== CG8163 Uncharacterized protein, isoform R, Drosophila melanogaster ==

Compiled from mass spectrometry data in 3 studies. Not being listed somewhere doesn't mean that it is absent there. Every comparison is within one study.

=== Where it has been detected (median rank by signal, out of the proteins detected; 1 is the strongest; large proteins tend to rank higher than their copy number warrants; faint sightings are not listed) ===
head — #2200 of 4600 (2 studies, 1900 to 2500)

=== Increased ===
indirect flight muscles of adult Drosophila melanogaster | salm knockdown vs wild type | 12× (n=2)

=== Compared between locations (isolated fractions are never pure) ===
Drosophila melanogaster | jump muscle vs flight muscle | 2.5× higher (n=2)